**Oryza sativa Hydroxycinnamoyltransferase 2 (HCT2)**

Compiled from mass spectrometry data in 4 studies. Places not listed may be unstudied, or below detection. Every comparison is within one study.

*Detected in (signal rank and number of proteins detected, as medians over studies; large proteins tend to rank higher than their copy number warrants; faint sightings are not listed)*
- leaf; #1400 of 7500 (3 studies, 1300 to 4200)
- seedling; #2500 of 4200 (1 study)

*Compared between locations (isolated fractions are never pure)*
- Oryza sativa; seed vs leaf: 6.5x lower (n=3)